== Proteome of CD4+CCR6- T cells sorted from peripheral blood of HIV-negative humans (1 to 277 of 5002) ==

CD4+ T cells lacking the chemokine receptor CCR6 were purified by fluorescence-activated cell sorting from cryopreserved blood mononuclear cells of HIV-negative healthy donors. They were the control group in a comparison of HIV-1 elite controllers, who keep the virus in check without drugs, with people on long-term antiretroviral therapy. The CCR6-negative fraction includes naive helper T cells and memory subsets other than the Th17-like cells marked by CCR6.

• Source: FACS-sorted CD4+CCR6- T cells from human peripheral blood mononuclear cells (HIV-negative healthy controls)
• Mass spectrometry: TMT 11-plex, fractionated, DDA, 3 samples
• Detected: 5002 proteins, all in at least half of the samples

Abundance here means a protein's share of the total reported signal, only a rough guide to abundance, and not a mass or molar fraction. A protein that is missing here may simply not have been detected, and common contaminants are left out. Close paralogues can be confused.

gene	protein	amount (%)
AHNAK	Neuroblast differentiation-associated protein AHNAK	2.3
MYH9	Myosin-9	1.3
H2AC12	Histone H2A type 1-H	1.3
H4C1	Histone H4	1.2
VIM	Vimentin	1.1
FLNA	Filamin-A	0.95
LCP1	Plastin-2	0.67
GAPDH	Glyceraldehyde-3-phosphate dehydrogenase	0.67
ANXA6	Annexin A6	0.65
TLN1	Talin-1	0.57
ENO1	Alpha-enolase	0.54
PGK1	Phosphoglycerate kinase 1	0.52
PLEC	Plectin	0.52
ANXA1	Annexin A1	0.51
PPIA	Peptidyl-prolyl cis-trans isomerase A	0.49
CFL1	Cofilin-1	0.49
H1-5	Histone H1.5	0.47
HMGB1	High mobility group protein B1	0.45
SAMHD1	Deoxynucleoside triphosphate triphosphohydrolase SAMHD1	0.45
LMNA	Prelamin-A/C	0.45
HNRNPC	Heterogeneous nuclear ribonucleoproteins C1/C2	0.43
ANXA2	Annexin A2	0.43
MSN	Moesin	0.43
LMNB1	Lamin-B1	0.41
HNRNPU	Heterogeneous nuclear ribonucleoprotein U	0.4
PKM	Pyruvate kinase PKM	0.4
CORO1A	Coronin-1A	0.39
PFN1	Profilin-1	0.38
CAP1	Adenylyl cyclase-associated protein 1	0.37
NCL	Nucleolin	0.36
EEF2	Elongation factor 2	0.35
HSPA8	Heat shock cognate 71 kDa protein	0.34
ACTN4	Alpha-actinin-4	0.33
ARHGDIB	Rho GDP-dissociation inhibitor 2	0.33
WDR1	WD repeat-containing protein 1	0.32
PTPRC	Receptor-type tyrosine-protein phosphatase C	0.31
LDHB	L-lactate dehydrogenase B chain	0.31
PRKDC	DNA-dependent protein kinase catalytic subunit	0.3
IQGAP1	Ras GTPase-activating-like protein IQGAP1	0.3
TPI1	Triosephosphate isomerase	0.3
HSPA5	Endoplasmic reticulum chaperone BiP	0.29
YWHAZ	14-3-3 protein zeta/delta	0.29
HNRNPA2B1	Heterogeneous nuclear ribonucleoproteins A2/B1	0.29
PARP1	Poly [ADP-ribose] polymerase 1	0.27
HSPD1	60 kDa heat shock protein, mitochondrial	0.27
CALM1	Calmodulin-1	0.27
HSP90AA1	Heat shock protein HSP 90-alpha	0.26
HNRNPM	Heterogeneous nuclear ribonucleoprotein M	0.26
ATP5F1A	ATP synthase F(1) complex subunit alpha, mitochondrial	0.26
PDIA3	Protein disulfide-isomerase A3	0.26
PRDX1	Peroxiredoxin-1	0.25
SPTAN1	Spectrin alpha chain, non-erythrocytic 1	0.25
MYL6	Myosin light polypeptide 6	0.25
ALDOA	Fructose-bisphosphate aldolase A	0.24
XRCC6	X-ray repair cross-complementing protein 6	0.24
ACTR2	Actin-related protein 2	0.24
VCL	Vinculin	0.23
XRCC5	X-ray repair cross-complementing protein 5	0.23
HMGB2	High mobility group protein B2	0.22
ARPC1B	Actin-related protein 2/3 complex subunit 1B	0.22
SPTBN1	Spectrin beta chain, non-erythrocytic 1	0.21
STAT1	Signal transducer and activator of transcription 1-alpha/beta	0.21
PPIB	Peptidyl-prolyl cis-trans isomerase B	0.21
MDH2	Malate dehydrogenase, mitochondrial	0.21
DYNC1H1	Cytoplasmic dynein 1 heavy chain 1	0.21
TMSB4X	Thymosin beta-4	0.2
P4HB	Protein disulfide-isomerase	0.2
PSME1	Proteasome activator complex subunit 1	0.2
COTL1	Coactosin-like protein	0.2
HCLS1	Hematopoietic lineage cell-specific protein	0.19
HP1BP3	Heterochromatin protein 1-binding protein 3	0.18
CLTC	Clathrin heavy chain 1	0.18
ARPC2	Actin-related protein 2/3 complex subunit 2	0.18
LDHA	L-lactate dehydrogenase A chain	0.18
RPS3A	Small ribosomal subunit protein eS1	0.18
HNRNPA3	Heterogeneous nuclear ribonucleoprotein A3	0.18
TAGLN2	Transgelin-2	0.18
ATP5F1B	ATP synthase F(1) complex subunit beta, mitochondrial	0.18
ACTR3	Actin-related protein 3	0.18
PRDX2	Peroxiredoxin-2	0.18
NUMA1	Nuclear mitotic apparatus protein 1	0.17
RPS27A	Ubiquitin-ribosomal protein eS31 fusion protein	0.17
TKT	Transketolase	0.17
CAPZB	F-actin-capping protein subunit beta	0.17
UBA1	Ubiquitin-like modifier-activating enzyme 1	0.17
GLUD1	Glutamate dehydrogenase 1, mitochondrial	0.17
TPM3	Tropomyosin alpha-3 chain	0.17
RACK1	Small ribosomal subunit protein RACK1	0.17
HK1	Hexokinase-1	0.17
TALDO1	Transaldolase	0.17
HNRNPUL2	Heterogeneous nuclear ribonucleoprotein U-like protein 2	0.17
S100A4	Protein S100-A4	0.17
HSP90AB1	Heat shock protein HSP 90-beta	0.17
ANXA5	Annexin A5	0.16
CALR	Calreticulin	0.16
VCP	Transitional endoplasmic reticulum ATPase	0.16
HADHA	Trifunctional enzyme subunit alpha, mitochondrial	0.16
RAN	GTP-binding nuclear protein Ran	0.16
HSP90B1	Endoplasmin	0.16
MACROH2A1	Core histone macro-H2A.1	0.15
SYNE2	Nesprin-2	0.15
EVL	Ena/VASP-like protein	0.15
MDH1	Malate dehydrogenase, cytoplasmic	0.15
NPM1	Nucleophosmin	0.15
EEF1A1	Elongation factor 1-alpha 1	0.15
ACO2	Aconitate hydratase, mitochondrial	0.15
HSPA9	Stress-70 protein, mitochondrial	0.15
LMNB2	Lamin-B2	0.15
TES	Testin	0.14
RNF213	E3 ubiquitin-protein ligase RNF213	0.14
IDH2	Isocitrate dehydrogenase [NADP], mitochondrial	0.14
SH3KBP1	SH3 domain-containing kinase-binding protein 1	0.14
RPS2	Small ribosomal subunit protein uS5	0.14
RPL4	Large ribosomal subunit protein uL4	0.14
DHX9	ATP-dependent RNA helicase A	0.14
DOCK2	Dedicator of cytokinesis protein 2	0.14
HNRNPL	Heterogeneous nuclear ribonucleoprotein L	0.14
PSME2	Proteasome activator complex subunit 2	0.13
ITGB2	Integrin beta-2	0.13
CNN2	Calponin-2	0.13
CLIC1	Chloride intracellular channel protein 1	0.13
IL16	Pro-interleukin-16	0.13
PDCD6IP	Programmed cell death 6-interacting protein	0.13
RPL5	Large ribosomal subunit protein uL18	0.13
GDI2	Rab GDP dissociation inhibitor beta	0.13
SUB1	Activated RNA polymerase II transcriptional coactivator p15	0.13
MYO1G	Unconventional myosin-Ig	0.13
STIP1	Stress-induced-phosphoprotein 1	0.13
RPL7A	Large ribosomal subunit protein eL8	0.13
EZR	Ezrin	0.12
RPL6	Large ribosomal subunit protein eL6	0.12
CCT6A	T-complex protein 1 subunit zeta	0.12
PEBP1	Phosphatidylethanolamine-binding protein 1	0.12
HSPE1	10 kDa heat shock protein, mitochondrial	0.12
SQOR	Sulfide:quinone oxidoreductase, mitochondrial	0.12
DIAPH1	Protein diaphanous homolog 1	0.12
HNRNPD	Heterogeneous nuclear ribonucleoprotein D0	0.12
SERPINB9	Serpin B9	0.12
TPR	Nucleoprotein TPR	0.12
TUFM	Elongation factor Tu, mitochondrial	0.12
SFPQ	Splicing factor, proline- and glutamine-rich	0.12
RPS11	Small ribosomal subunit protein uS17	0.12
MECP2	Methyl-CpG-binding protein 2	0.12
HNRNPK	Heterogeneous nuclear ribonucleoprotein K	0.12
FERMT3	Fermitin family homolog 3	0.12
EIF3A	Eukaryotic translation initiation factor 3 subunit A	0.12
ILF3	Interleukin enhancer-binding factor 3	0.12
DDX17	Probable ATP-dependent RNA helicase DDX17	0.12
CCT3	T-complex protein 1 subunit gamma	0.12
CCT8	T-complex protein 1 subunit theta	0.11
PRPF8	Pre-mRNA-processing-splicing factor 8	0.11
RPS3	Small ribosomal subunit protein uS3	0.11
CAND1	Cullin-associated NEDD8-dissociated protein 1	0.11
VDAC1	Non-selective voltage-gated ion channel VDAC1	0.11
RPS6	Small ribosomal subunit protein eS6	0.11
ESYT1	Extended synaptotagmin-1	0.11
SNRNP200	U5 small nuclear ribonucleoprotein 200 kDa helicase	0.11
ARHGDIA	Rho GDP-dissociation inhibitor 1	0.11
RPL10A	Large ribosomal subunit protein uL1	0.11
NONO	Non-POU domain-containing octamer-binding protein	0.11
PA2G4	Proliferation-associated protein 2G4	0.11
S100A8	Protein S100-A8	0.11
HSPA1A	Heat shock 70 kDa protein 1A	0.11
CCT5	T-complex protein 1 subunit epsilon	0.11
PSIP1	PC4 and SFRS1-interacting protein	0.11
PDIA4	Protein disulfide-isomerase A4	0.11
SEPTIN7	Septin-7	0.11
CSK	Tyrosine-protein kinase CSK	0.11
RPL7	Large ribosomal subunit protein uL30	0.11
PTPN6	Tyrosine-protein phosphatase non-receptor type 6	0.11
LSP1	Lymphocyte-specific protein 1	0.11
MVP	Major vault protein	0.1
EPRS1	Bifunctional glutamate/proline--tRNA ligase	0.1
IQGAP2	Ras GTPase-activating-like protein IQGAP2	0.1
SERPINB1	Leukocyte elastase inhibitor	0.1
IFI16	Gamma-interferon-inducible protein 16	0.1
TCP1	T-complex protein 1 subunit alpha	0.1
RPL3	Large ribosomal subunit protein uL3	0.1
EIF5A	Eukaryotic translation initiation factor 5A-1	0.1
PGM2	Phosphopentomutase	0.1
LTA4H	Leukotriene A-4 hydrolase	0.1
COPA	Coatomer subunit alpha	0.1
ARHGEF1	Rho guanine nucleotide exchange factor 1	0.099
S100A11	Protein S100-A11	0.098
SND1	Staphylococcal nuclease domain-containing protein 1	0.098
ATP5PD	ATP synthase peripheral stalk subunit d, mitochondrial	0.098
DDB1	DNA damage-binding protein 1	0.098
YWHAB	14-3-3 protein beta/alpha	0.097
CANX	Calnexin	0.097
GBP1	Guanylate-binding protein 1	0.097
SSB	Lupus La protein	0.096
RECQL	ATP-dependent DNA helicase Q1	0.096
SLC25A3	Solute carrier family 25 member 3	0.095
NNT	NAD(P) transhydrogenase, mitochondrial	0.095
GOT2	Aspartate aminotransferase, mitochondrial	0.095
HADHB	Trifunctional enzyme subunit beta, mitochondrial	0.094
PRDX3	Thioredoxin-dependent peroxide reductase, mitochondrial	0.094
H2AC6	Histone H2A type 1-C	0.094
SRSF1	Serine/arginine-rich splicing factor 1	0.094
SF3B3	Splicing factor 3B subunit 3	0.094
UBE2N	Ubiquitin-conjugating enzyme E2 N	0.094
RPL17	Large ribosomal subunit protein uL22	0.094
SEPTIN9	Septin-9	0.094
ANXA11	Annexin A11	0.093
RPL13A	Large ribosomal subunit protein uL13	0.093
PRKCSH	Glucosidase 2 subunit beta	0.093
SMCHD1	Structural maintenance of chromosomes flexible hinge domain-containing protein 1	0.092
CCT4	T-complex protein 1 subunit delta	0.092
H1-10	Histone H1.10	0.092
GPI	Glucose-6-phosphate isomerase	0.091
RPS19	Small ribosomal subunit protein eS19	0.091
PARK7	Parkinson disease protein 7	0.091
GSTK1	Glutathione S-transferase kappa 1	0.09
HMGN2	Non-histone chromosomal protein HMG-17	0.09
CCT7	T-complex protein 1 subunit eta	0.09
RANBP2	E3 SUMO-protein ligase RanBP2	0.09
SMC3	Structural maintenance of chromosomes protein 3	0.09
RPL23A	Large ribosomal subunit protein uL23	0.09
SLFN5	Schlafen family member 5	0.089
GANAB	Neutral alpha-glucosidase AB	0.089
SDHA	Succinate dehydrogenase [ubiquinone] flavoprotein subunit, mitochondrial	0.089
LRPPRC	Leucine-rich PPR motif-containing protein, mitochondrial	0.089
RPA1	Replication protein A 70 kDa DNA-binding subunit	0.089
RPL13	Large ribosomal subunit protein eL13	0.088
FBL	rRNA 2'-O-methyltransferase fibrillarin	0.088
CAPN2	Calpain-2 catalytic subunit	0.088
CCT2	T-complex protein 1 subunit beta	0.088
NHERF1	Na(+)/H(+) exchange regulatory cofactor NHE-RF1	0.088
ALDH9A1	4-trimethylaminobutyraldehyde dehydrogenase	0.087
SMC1A	Structural maintenance of chromosomes protein 1A	0.087
SF3B1	Splicing factor 3B subunit 1	0.087
NOP56	Nucleolar protein 56	0.086
ACAA2	3-ketoacyl-CoA thiolase, mitochondrial	0.086
GLOD4	Glyoxalase domain-containing protein 4	0.086
ADH5	Alcohol dehydrogenase class-3	0.085
RPS16	Small ribosomal subunit protein uS9	0.085
ILF2	Interleukin enhancer-binding factor 2	0.085
SUCLG2	Succinate--CoA ligase [GDP-forming] subunit beta, mitochondrial	0.085
MYO1F	Unconventional myosin-If	0.084
S100A9	Protein S100-A9	0.084
TRAF3IP3	TRAF3-interacting JNK-activating modulator	0.084
GSTP1	Glutathione S-transferase P	0.083
PSMA6	Proteasome subunit alpha type-6	0.083
HDGF	Hepatoma-derived growth factor	0.083
RPL8	Large ribosomal subunit protein uL2	0.082
FUBP1	Far upstream element-binding protein 1	0.082
CAPN1	Calpain-1 catalytic subunit	0.082
APEX1	DNA repair nuclease/redox regulator APEX1	0.082
OGDH	2-oxoglutarate dehydrogenase complex component E1	0.081
SOD1	Superoxide dismutase [Cu-Zn]	0.081
ARHGAP45	Rho GTPase-activating protein 45	0.081
COPB2	Coatomer subunit beta'	0.081
YWHAE	14-3-3 protein epsilon	0.08
UGGT1	UDP-glucose:glycoprotein glucosyltransferase 1	0.08
DDX1	ATP-dependent RNA helicase DDX1	0.08
HNRNPUL1	Heterogeneous nuclear ribonucleoprotein U-like protein 1	0.08
ARPC3	Actin-related protein 2/3 complex subunit 3	0.079
ATIC	Bifunctional purine biosynthesis protein ATIC	0.079
RPLP0	Large ribosomal subunit protein uL10	0.079
VDAC2	Non-selective voltage-gated ion channel VDAC2	0.079
RPLP2	Large ribosomal subunit protein P2	0.078
ARL6IP5	PRA1 family protein 3	0.078
FMNL1	Formin-like protein 1	0.078
S100A10	Protein S100-A10	0.078
DGKA	Diacylglycerol kinase alpha	0.078
ACADVL	Very long-chain specific acyl-CoA dehydrogenase, mitochondrial	0.078
HNRNPR	Heterogeneous nuclear ribonucleoprotein R	0.078
TMPO	Lamina-associated polypeptide 2, isoform alpha	0.078
CS	Citrate synthase, mitochondrial	0.078
RPS13	Small ribosomal subunit protein uS15	0.078
NUP210	Nuclear pore membrane glycoprotein 210	0.077
NDUFS1	NADH-ubiquinone oxidoreductase 75 kDa subunit, mitochondrial	0.077
ARHGAP25	Rho GTPase-activating protein 25	0.076
EIF3B	Eukaryotic translation initiation factor 3 subunit B	0.076
ACTN1	Alpha-actinin-1	0.076
SARS1	Serine--tRNA ligase, cytoplasmic	0.076
STK10	Serine/threonine-protein kinase 10	0.075

The most abundant proteins are structural and motility proteins typical of leukocytes, such as AHNAK, myosin-9, vimentin, filamin-A, plastin-2 and coronin-1A, together with core and linker histones. Glycolytic enzymes (GAPDH, enolase, PGK1) and the pan-leukocyte phosphatase CD45 (PTPRC) are also prominent. The HIV-1 restriction factor SAMHD1 ranks high as well.